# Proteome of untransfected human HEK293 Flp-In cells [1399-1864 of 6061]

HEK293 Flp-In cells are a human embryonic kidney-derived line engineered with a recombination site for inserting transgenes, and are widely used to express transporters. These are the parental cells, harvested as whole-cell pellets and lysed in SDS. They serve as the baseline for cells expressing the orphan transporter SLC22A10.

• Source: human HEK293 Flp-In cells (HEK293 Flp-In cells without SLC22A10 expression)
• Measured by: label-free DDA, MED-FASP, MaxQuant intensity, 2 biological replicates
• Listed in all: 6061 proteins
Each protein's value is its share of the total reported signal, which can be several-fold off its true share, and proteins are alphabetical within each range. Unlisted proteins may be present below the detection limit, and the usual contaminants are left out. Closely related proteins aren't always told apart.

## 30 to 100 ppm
Gene,Protein name
AASS,"Alpha-aminoadipic semialdehyde synthase, mitochondrial"
ABHD10,"Palmitoyl-protein thioesterase ABHD10, mitochondrial"
ACAA1,"3-ketoacyl-CoA thiolase, peroxisomal"
ACBD3,Golgi resident protein GCP60
ACSL4,Long-chain-fatty-acid--CoA ligase 4
ADD3,Gamma-adducin
ADK,Adenosine kinase
ADSS2,Adenylosuccinate synthetase isozyme 2
AFDN,Afadin
AK1,Adenylate kinase isoenzyme 1
AK3,"GTP:AMP phosphotransferase AK3, mitochondrial"
AK4,"Adenylate kinase 4, mitochondrial"
AKAP1,"A-kinase anchor protein 1, mitochondrial"
AKAP12,A-kinase anchor protein 12
ALCAM,CD166 antigen
ALG5,Dolichyl-phosphate beta-glucosyltransferase
ALKBH5,RNA demethylase ALKBH5
AMOT,Angiomotin
ANAPC7,Anaphase-promoting complex subunit 7
ANXA4,Annexin A4
AP1G1,AP-1 complex subunit gamma-1
AP1M1,AP-1 complex subunit mu-1
AP3B1,AP-3 complex subunit beta-1
AP3D1,AP-3 complex subunit delta-1
APEH,Acylamino-acid-releasing enzyme
ARHGEF2,Rho guanine nucleotide exchange factor 2
ARL1,ADP-ribosylation factor-like protein 1
ARL8A,ADP-ribosylation factor-like protein 8A
ARL8B,ADP-ribosylation factor-like protein 8B
ARPC4,Actin-related protein 2/3 complex subunit 4
ASH2L,Set1/Ash2 histone methyltransferase complex subunit ASH2
ASPH,Aspartyl/asparaginyl beta-hydroxylase
ATAT1,Alpha-tubulin N-acetyltransferase 1
ATP5PF,"ATP synthase peripheral stalk subunit F6, mitochondrial"
ATP6V0A1,V-type proton ATPase 116 kDa subunit a 1
ATP6V1B2,"V-type proton ATPase subunit B, brain isoform"
ATRX,Transcriptional regulator ATRX
ATXN10,Ataxin-10
ATXN2L,Ataxin-2-like protein
AUP1,Lipid droplet-regulating VLDL assembly factor AUP1
BACC1,BPTF-associated chromatin complex component 1
BAG6,Large proline-rich protein BAG6
BCAT2,"Branched-chain-amino-acid aminotransferase, mitochondrial"
BCCIP,BRCA2 and CDKN1A-interacting protein
BCS1L,Mitochondrial chaperone BCS1
BLMH,Bleomycin hydrolase
BOLA2,BolA-like protein 2
BPNT1,"3'(2'),5'-bisphosphate nucleotidase 1"
BPNT2,"Golgi-resident adenosine 3',5'-bisphosphate 3'-phosphatase"
BUD31,Protein BUD31 homolog
BYSL,Bystin
CAPN1,Calpain-1 catalytic subunit
CARM1,Histone-arginine methyltransferase CARM1
CARS2,"Probable cysteine--tRNA ligase, mitochondrial"
CD276,CD276 antigen
CD2AP,CD2-associated protein
CD2BP2,CD2 antigen cytoplasmic tail-binding protein 2
CDC27,Cell division cycle protein 27 homolog
CDK12,Cyclin-dependent kinase 12
CDK2,Cyclin-dependent kinase 2
CERS2,Ceramide synthase 2
CHAF1A,Chromatin assembly factor 1 subunit A
CHAMP1,Chromosome alignment-maintaining phosphoprotein 1
CIAPIN1,Anamorsin
CLPTM1,Putative lipid scramblase CLPTM1
CLPTM1L,Lipid scramblase CLPTM1L
CMAS,N-acylneuraminate cytidylyltransferase
CMPK1,UMP-CMP kinase
CNBP,CCHC-type zinc finger nucleic acid binding protein
CNOT1,CCR4-NOT transcription complex subunit 1
CNPY2,Protein canopy homolog 2
COLGALT1,Procollagen galactosyltransferase 1
COPE,Coatomer subunit epsilon
COPG2,Coatomer subunit gamma-2
COPS2,COP9 signalosome complex subunit 2
COPS3,COP9 signalosome complex subunit 3
COPS6,COP9 signalosome complex subunit 6
COQ8A,"Atypical kinase COQ8A, mitochondrial"
COX6B1,Cytochrome c oxidase subunit 6B1
CPD,Carboxypeptidase D
CRABP2,Cellular retinoic acid-binding protein 2
CRNKL1,Crooked neck-like protein 1
CSTB,Cystatin-B
CSTF2,Cleavage stimulation factor subunit 2
CSTF2T,Cleavage stimulation factor subunit 2 tau variant
CTBP1,C-terminal-binding protein 1
CTBP2,C-terminal-binding protein 2
CTR9,RNA polymerase-associated protein CTR9 homolog
CTSB,Cathepsin B
CUL1,Cullin-1
CUL3,Cullin-3
CXADR,Coxsackievirus and adenovirus receptor
CYB5R1,NADH-cytochrome b5 reductase 1
CYFIP1,Cytoplasmic FMR1-interacting protein 1
DBI,Acyl-CoA-binding protein
DBNL,Drebrin-like protein
DBT,"Lipoamide acyltransferase component of branched-chain alpha-keto acid dehydrogenase complex, mitochondrial"
DCAF13,DDB1- and CUL4-associated factor 13
DDT/DDTL,D-dopachrome decarboxylase
DDX19A,ATP-dependent RNA helicase DDX19A
DDX20,Probable ATP-dependent RNA helicase DDX20
DDX41,Probable ATP-dependent RNA helicase DDX41
DDX56,Probable ATP-dependent RNA helicase DDX56
DECR1,"2,4-dienoyl-CoA reductase [(3E)-enoyl-CoA-producing], mitochondrial"
DHCR24,Delta(24)-sterol reductase
DHCR7,7-dehydrocholesterol reductase
DHX16,Pre-mRNA-splicing factor ATP-dependent RNA helicase DHX16
DHX36,ATP-dependent DNA/RNA helicase DHX36
DIAPH1,Protein diaphanous homolog 1
DIMT1,Dimethyladenosine transferase
DIS3,Exosome complex exonuclease RRP44
DNAJA3,"DnaJ homolog subfamily A member 3, mitochondrial"
DNAJB1,DnaJ homolog subfamily B member 1
DNAJC11,DnaJ homolog subfamily C member 11
DPY30,Protein dpy-30 homolog
DPYSL2,Dihydropyrimidinase-related protein 2
DUT,"Deoxyuridine 5'-triphosphate nucleotidohydrolase, mitochondrial"
DYNC1LI1,Cytoplasmic dynein 1 light intermediate chain 1
ECPAS,Proteasome adapter and scaffold protein ECM29
EDF1,Endothelial differentiation-related factor 1
EEF1A2,Elongation factor 1-alpha 2
EIF2AK2,"Interferon-induced, double-stranded RNA-activated protein kinase"
EIF4A2,Eukaryotic initiation factor 4A-II
ELOVL5,Very long chain fatty acid elongase 5
EMC2,ER membrane protein complex subunit 2
EMD,Emerin
ENAH,Protein enabled homolog
ENO2,Gamma-enolase
ENSA,Alpha-endosulfine
ENY2,Transcription and mRNA export factor ENY2
ERGIC3,Endoplasmic reticulum-Golgi intermediate compartment protein 3
ERLIN1,Erlin-1
ERMP1,Endoplasmic reticulum metallopeptidase 1
ESF1,ESF1 homolog
ETFDH,"Electron transfer flavoprotein-ubiquinone oxidoreductase, mitochondrial"
EXOSC2,Exosome complex component RRP4
EXOSC3,Exosome complex component RRP40
EXOSC4,Exosome complex component RRP41
EXOSC5,Exosome complex component RRP46
EXOSC7,Exosome complex component RRP42
EXOSC9,Exosome complex component RRP45
F11R,Junctional adhesion molecule A
FAM98A,Protein FAM98A
FAR1,Fatty acyl-CoA reductase 1
FCF1,rRNA-processing protein FCF1 homolog
FDPS,Farnesyl pyrophosphate synthase
FERMT2,Fermitin family homolog 2
FIP1L1,Pre-mRNA 3'-end-processing factor FIP1
FKBP5,Peptidyl-prolyl cis-trans isomerase FKBP5
FSCN1,Fascin
G6PD,Glucose-6-phosphate 1-dehydrogenase
GAA,Lysosomal alpha-glucosidase
GALNT2,Polypeptide N-acetylgalactosaminyltransferase 2
GATAD2A,Transcriptional repressor p66-alpha
GCSH,"Glycine cleavage system H protein, mitochondrial"
GEMIN4,Gem-associated protein 4
GFM1,"Elongation factor G, mitochondrial"
GFPT1,Glutamine--fructose-6-phosphate aminotransferase [isomerizing] 1
GIGYF2,GRB10-interacting GYF protein 2
GLRX5,"Glutaredoxin-related protein 5, mitochondrial"
GNA11,Guanine nucleotide-binding protein subunit alpha-11
GNPAT,Dihydroxyacetone phosphate acyltransferase
GOLM1,Golgi membrane protein 1
GPATCH4,G patch domain-containing protein 4
GPX1,Glutathione peroxidase 1
GRB2,Growth factor receptor-bound protein 2
GRHPR,Glyoxylate reductase/hydroxypyruvate reductase
GRWD1,Glutamate-rich WD repeat-containing protein 1
GSTM3,Glutathione S-transferase Mu 3
GTF3C4,General transcription factor 3C polypeptide 4
H2AC21,Histone H2A type 2-B
HAGH,"Hydroxyacylglutathione hydrolase, mitochondrial"
HAT1,Histone acetyltransferase type B catalytic subunit
HDAC6,Protein deacetylase HDAC6
HDHD5,Haloacid dehalogenase-like hydrolase domain-containing 5
HELLS,Lymphoid-specific helicase
HERC2,E3 ubiquitin-protein ligase HERC2
HEXA,Beta-hexosaminidase subunit alpha
HIBADH,"3-hydroxyisobutyrate dehydrogenase, mitochondrial"
HINT2,Adenosine 5'-monophosphoramidase HINT2
HK2,Hexokinase-2
HMGCL,"Hydroxymethylglutaryl-CoA lyase, mitochondrial"
HSDL2,Hydroxysteroid dehydrogenase-like protein 2
HSP90AB4P,Putative heat shock protein HSP 90-beta 4
HSPBP1,Hsp70-binding protein 1
HTATSF1,17S U2 SnRNP complex component HTATSF1
IDE,Insulin-degrading enzyme
IDH1,Isocitrate dehydrogenase [NADP] cytoplasmic
IGF2BP2,Insulin-like growth factor 2 mRNA-binding protein 2
ILVBL,2-hydroxyacyl-CoA lyase 2
IMP3,U3 small nucleolar ribonucleoprotein protein IMP3
IMP4,U3 small nucleolar ribonucleoprotein protein IMP4
INCENP,Inner centromere protein
INF2,Inverted formin-2
ISOC1,Isochorismatase domain-containing protein 1
ISOC2,Isochorismatase domain-containing protein 2
ISYNA1,Inositol-3-phosphate synthase 1
ITPA,Inosine triphosphate pyrophosphatase
JADE3,Protein Jade-3
JPT2,Jupiter microtubule associated homolog 2
KIF11,Kinesin-like protein KIF11
KIF23,Kinesin-like protein KIF23
KIFBP,KIF-binding protein
KLC1,Kinesin light chain 1
KPNA1,Importin subunit alpha-5
KPNA4,Importin subunit alpha-3
KPNA6,Importin subunit alpha-7
KRI1,Protein KRI1 homolog
LAMB1,Laminin subunit beta-1
LAMP1,Lysosome-associated membrane glycoprotein 1
LARP7,La-related protein 7
LARS2,"Leucine--tRNA ligase, mitochondrial"
LEMD3,Inner nuclear membrane protein Man1
LENG8,Leukocyte receptor cluster member 8
LPCAT1,Lysophosphatidylcholine acyltransferase 1
LRBA,Lipopolysaccharide-responsive and beige-like anchor protein
LSM2,U6 snRNA-associated Sm-like protein LSm2
LSM4,U6 snRNA-associated Sm-like protein LSm4
LSM5,U6 snRNA-associated Sm-like protein LSm5
LSM6,U6 snRNA-associated Sm-like protein LSm6
LSM7,U6 snRNA-associated Sm-like protein LSm7
LSS,Lanosterol synthase
MAK16,Protein MAK16 homolog
MANF,Mesencephalic astrocyte-derived neurotrophic factor
MAP1B,Microtubule-associated protein 1B
MAPK1,Mitogen-activated protein kinase 1
MAVS,Mitochondrial antiviral-signaling protein
MBD3,Methyl-CpG-binding domain protein 3
MCMBP,Mini-chromosome maintenance complex-binding protein
MCTS1/MCTS2,Malignant T-cell-amplified sequence 1
METAP1,Methionine aminopeptidase 1
METAP2,Methionine aminopeptidase 2
MIPEP,Mitochondrial intermediate peptidase
MMAB,Corrinoid adenosyltransferase MMAB
MMS19,MMS19 nucleotide excision repair protein homolog
MMTAG2,Multiple myeloma tumor-associated protein 2
MPST,3-mercaptopyruvate sulfurtransferase
MRPL10,Large ribosomal subunit protein uL10m
MRPL11,Large ribosomal subunit protein uL11m
MRPL38,Large ribosomal subunit protein mL38
MRPL49,Large ribosomal subunit protein mL49
MRPL53,Large ribosomal subunit protein mL53
MRPS22,Small ribosomal subunit protein mS22
MRPS23,Small ribosomal subunit protein mS23
MRPS25,Small ribosomal subunit protein mS25
MRPS27,Small ribosomal subunit protein mS27
MRPS34,Small ribosomal subunit protein mS34
MRPS7,Small ribosomal subunit protein uS7m
MSI2,RNA-binding protein Musashi homolog 2
MTCH1,Mitochondrial carrier homolog 1
MTX1,Metaxin-1
MYDGF,Myeloid-derived growth factor
MYL12A,Myosin regulatory light chain 12A
NAA10,N-alpha-acetyltransferase 10
NAA50,N-alpha-acetyltransferase 50
NADK2,"NAD kinase 2, mitochondrial"
NCAPG,Condensin complex subunit 3
NCKAP1,Nck-associated protein 1
NCLN,BOS complex subunit NCLN
NCOA5,Nuclear receptor coactivator 5
NDUFA10,"NADH dehydrogenase [ubiquinone] 1 alpha subcomplex subunit 10, mitochondrial"
NDUFA13,NADH dehydrogenase [ubiquinone] 1 alpha subcomplex subunit 13
NDUFA5,NADH dehydrogenase [ubiquinone] 1 alpha subcomplex subunit 5
NDUFAF2,NADH dehydrogenase [ubiquinone] 1 alpha subcomplex assembly factor 2
NDUFAF3,NADH dehydrogenase [ubiquinone] 1 alpha subcomplex assembly factor 3
NDUFAF4,NADH dehydrogenase [ubiquinone] 1 alpha subcomplex assembly factor 4
NDUFB4,NADH dehydrogenase [ubiquinone] 1 beta subcomplex subunit 4
NDUFB9,NADH dehydrogenase [ubiquinone] 1 beta subcomplex subunit 9
NDUFS7,"NADH dehydrogenase [ubiquinone] iron-sulfur protein 7, mitochondrial"
NDUFS8,"NADH dehydrogenase [ubiquinone] iron-sulfur protein 8, mitochondrial"
NENF,Neudesin
NFS1,Cysteine desulfurase
NGDN,Neuroguidin
NHERF1,Na(+)/H(+) exchange regulatory cofactor NHE-RF1
NHP2,H/ACA ribonucleoprotein complex subunit 2
NIPSNAP2,Protein NipSnap homolog 2
NIPSNAP3A,Protein NipSnap homolog 3A
NOL7,U3 small nucleolar RNA-associated protein NOL7
NOL9,Polynucleotide 5'-hydroxyl-kinase NOL9
NOP10,H/ACA ribonucleoprotein complex subunit 3
NOP16,Nucleolar protein 16
NPC2,NPC intracellular cholesterol transporter 2
NPLOC4,Nuclear protein localization protein 4 homolog
NSD2,Histone-lysine N-methyltransferase NSD2
NSDHL,"Sterol-4-alpha-carboxylate 3-dehydrogenase, decarboxylating"
NT5DC1,5'-nucleotidase domain-containing protein 1
NUDT16L1,Tudor-interacting repair regulator protein
NUDT5,ADP-sugar pyrophosphatase
NUP188,Nucleoporin NUP188
NUP58,Nucleoporin p58/p45
NUP88,Nuclear pore complex protein Nup88
NVL,Nuclear valosin-containing protein-like
OGT,UDP-N-acetylglucosamine--peptide N-acetylglucosaminyltransferase 110 kDa subunit
OTUB1,Ubiquitin thioesterase OTUB1
OXA1L,Mitochondrial inner membrane protein OXA1L
PAF1,RNA polymerase II-associated factor 1 homolog
PAFAH1B1,Platelet-activating factor acetylhydrolase IB subunit beta
PAIP1,Polyadenylate-binding protein-interacting protein 1
PALS2,Protein PALS2
PARN,Poly(A)-specific ribonuclease PARN
PCK2,"Phosphoenolpyruvate carboxykinase [GTP], mitochondrial"
PCM1,Pericentriolar material 1 protein
PDCD6,Programmed cell death protein 6
PEG10,Retrotransposon-derived protein PEG10
PEX14,Peroxisomal membrane protein PEX14
PFDN6,Prefoldin subunit 6
PFKM,"ATP-dependent 6-phosphofructokinase, muscle type"
PGLS,6-phosphogluconolactonase
PGM2,Phosphopentomutase
PGRMC2,Membrane-associated progesterone receptor component 2
PHF5A,PHD finger-like domain-containing protein 5A
PHF6,PHD finger protein 6
PHPT1,14 kDa phosphohistidine phosphatase
PIN4,Peptidyl-prolyl cis-trans isomerase NIMA-interacting 4
PIP4K2A,Phosphatidylinositol 5-phosphate 4-kinase type-2 alpha
PITPNB,Phosphatidylinositol transfer protein beta isoform
PLCG2,"1-phosphatidylinositol 4,5-bisphosphate phosphodiesterase gamma-2"
PLXNB2,Plexin-B2
PNO1,RNA-binding protein PNO1
PNPO,Pyridoxine-5'-phosphate oxidase
POLE3,DNA polymerase epsilon subunit 3
POLR1A,DNA-directed RNA polymerase I subunit RPA1
POLR1C,DNA-directed RNA polymerases I and III subunit RPAC1
POLR2E,"DNA-directed RNA polymerases I, II, and III subunit RPABC1"
POLR2H,"DNA-directed RNA polymerases I, II, and III subunit RPABC3"
POLRMT,"DNA-directed RNA polymerase, mitochondrial"
PON2,Serum paraoxonase/arylesterase 2
PPID,Peptidyl-prolyl cis-trans isomerase D
PPIE,Peptidyl-prolyl cis-trans isomerase E
PPP1R8,Nuclear inhibitor of protein phosphatase 1
PPP2R5D,Serine/threonine-protein phosphatase 2A 56 kDa regulatory subunit delta isoform
PQBP1,Polyglutamine-binding protein 1
PRC1,Protein regulator of cytokinesis 1
PRKACA,cAMP-dependent protein kinase catalytic subunit alpha
PRKCA,Protein kinase C alpha type
PRPSAP2,Phosphoribosyl pyrophosphate synthase-associated protein 2
PRRC2A,Protein PRRC2A
PSMB4,Proteasome subunit beta type-4
PSMD10,26S proteasome non-ATPase regulatory subunit 10
PSMD4,26S proteasome non-ATPase regulatory subunit 4
PSMD8,26S proteasome non-ATPase regulatory subunit 8
PSME2,Proteasome activator complex subunit 2
PTBP2,Polypyrimidine tract-binding protein 2
PTGFRN,Prostaglandin F2 receptor negative regulator
PTK7,Inactive tyrosine-protein kinase 7
RAB35,Ras-related protein Rab-35
RACGAP1,Rac GTPase-activating protein 1
RAD23A,UV excision repair protein RAD23 homolog A
RBBP6,E3 ubiquitin-protein ligase RBBP6
RBM12B,RNA-binding protein 12B
RBM42,RNA-binding protein 42
RCOR1,REST corepressor 1
RFC1,Replication factor C subunit 1
RFC2,Replication factor C subunit 2
RFC5,Replication factor C subunit 5
RHOT2,Mitochondrial Rho GTPase 2
RING1,E3 ubiquitin-protein ligase RING1
RNF2,E3 ubiquitin-protein ligase RING2
RNMT,mRNA cap guanine-N(7) methyltransferase
RPA3,Replication protein A 14 kDa subunit
RPRD1A,Regulation of nuclear pre-mRNA domain-containing protein 1A
RRM2,Ribonucleoside-diphosphate reductase subunit M2
RRP15,RRP15-like protein
RRP8,Ribosomal RNA-processing protein 8
RSL24D1,Probable ribosome biogenesis protein RLP24
RTTN,Rotatin
S100A10,Protein S100-A10
S100A11,Protein S100-A11
SCAF11,Protein SCAF11
SCAF4,SR-related and CTD-associated factor 4
SCAMP1,Secretory carrier-associated membrane protein 1
SCD,Stearoyl-CoA desaturase
SCML2,Sex comb on midleg-like protein 2
SDHC,"Succinate dehydrogenase cytochrome b560 subunit, mitochondrial"
SEC23A,Protein transport protein Sec23A
SEC24C,Protein transport protein Sec24C
SEC31A,Protein transport protein Sec31A
SEC61G,Protein transport protein Sec61 subunit gamma
SEH1L,Nucleoporin SEH1
SEPTIN11,Septin-11
SERPINB6,Serpin B6
SGPL1,Sphingosine-1-phosphate lyase 1
SGTA,Small glutamine-rich tetratricopeptide repeat-containing protein alpha
SIGMAR1,Sigma non-opioid intracellular receptor 1
SKIC8,Superkiller complex protein 8
SLC25A24,Mitochondrial adenyl nucleotide antiporter SLC25A24
SLC27A2,Long-chain fatty acid transport protein 2
SLC2A1,"Solute carrier family 2, facilitated glucose transporter member 1"
SLC33A1,Acetyl-coenzyme A transporter 1
SLC4A7,Sodium bicarbonate cotransporter 3
SMARCB1,SWI/SNF-related matrix-associated actin-dependent regulator of chromatin subfamily B member 1
SMARCD1,SWI/SNF-related matrix-associated actin-dependent regulator of chromatin subfamily D member 1
SMARCD2,SWI/SNF-related matrix-associated actin-dependent regulator of chromatin subfamily D member 2
SMNDC1,Survival of motor neuron-related-splicing factor 30
SMPD4,Sphingomyelin phosphodiesterase 4
SMS,Spermine synthase
SNAP23,Synaptosomal-associated protein 23
SNRPG/SNRPGP15,Small nuclear ribonucleoprotein G
SNX2,Sorting nexin-2
SPTBN2,"Spectrin beta chain, non-erythrocytic 2"
SRI,Sorcin
SRP54,Signal recognition particle subunit SRP54
STAU1,Double-stranded RNA-binding protein Staufen homolog 1
STK26,Serine/threonine-protein kinase 26
STT3B,Dolichyl-diphosphooligosaccharide--protein glycosyltransferase subunit STT3B
SULT1A1/SULT1A2,Sulfotransferase 1A1
SUN2,SUN domain-containing protein 2
SUPV3L1,"ATP-dependent RNA helicase SUPV3L1, mitochondrial"
SYAP1,Synapse-associated protein 1
SYNE1,Nesprin-1
TASOR,Protein TASOR
TBL2,Transducin beta-like protein 2
TFG,Protein TFG
THEM6,Protein THEM6
THOC6,THO complex subunit 6
TIMM22,Mitochondrial import inner membrane translocase subunit Tim22
TIMM9,Mitochondrial import inner membrane translocase subunit Tim9
TM9SF2,Transmembrane 9 superfamily member 2
TMA16,Translation machinery-associated protein 16
TMED5,Transmembrane emp24 domain-containing protein 5
TMED9,Transmembrane emp24 domain-containing protein 9
TMEM109,Voltage-gated monoatomic cation channel TMEM109
TMEM214,Transmembrane protein 214
TMOD3,Tropomodulin-3
TMT1A,Thiol S-methyltransferase TMT1A
TMTC3,Protein O-mannosyl-transferase TMTC3
TOMM20,Mitochondrial import receptor subunit TOM20 homolog
TOR1AIP2,Torsin-1A-interacting protein 2
TPM4,Tropomyosin alpha-4 chain
TRIM24,Transcription intermediary factor 1-alpha
TRIM25,E3 ubiquitin/ISG15 ligase TRIM25
TRMT1L,tRNA (guanine(27)-N(2))-dimethyltransferase
TRRAP,Transformation/transcription domain-associated protein
TSN,Translin
TTN,Titin
TUBA1A/TUBA3D/TUBA3C,Tubulin alpha-1A chain
TUBB6,Tubulin beta-6 chain
TXLNA,Alpha-taxilin
TXNDC17,Thioredoxin domain-containing protein 17
TXNRD1,"Thioredoxin reductase 1, cytoplasmic"
TXNRD2,"Thioredoxin reductase 2, mitochondrial"
UBE2D3/UBE2D2,Ubiquitin-conjugating enzyme E2 D3
UBE2O,(E3-independent) E2 ubiquitin-conjugating enzyme
UBE2V1,Ubiquitin-conjugating enzyme E2 variant 1
UBR4,E3 ubiquitin-protein ligase UBR4
UBXN4,UBX domain-containing protein 4
UGP2,UTP--glucose-1-phosphate uridylyltransferase
UMPS,Uridine 5'-monophosphate synthase
UNC45A,Protein unc-45 homolog A
URB1,Nucleolar pre-ribosomal-associated protein 1
UROD,Uroporphyrinogen decarboxylase
USO1,General vesicular transport factor p115
USP11,Ubiquitin carboxyl-terminal hydrolase 11
UTP11,Probable U3 small nucleolar RNA-associated protein 11
VARS2,"Valine--tRNA ligase, mitochondrial"
VIRMA,Protein virilizer homolog
WDR33,pre-mRNA 3' end processing protein WDR33
WDR6,tRNA (34-2'-O)-methyltransferase regulator WDR6
WDR77,Methylosome protein WDR77
XPC,DNA repair protein complementing XP-C cells
XPO7,Exportin-7
XPOT,Exportin-T
YES1,Tyrosine-protein kinase Yes
YTHDC1,YTH domain-containing protein 1
ZC3H18,Zinc finger CCCH domain-containing protein 18
ZMYM3,Zinc finger MYM-type protein 3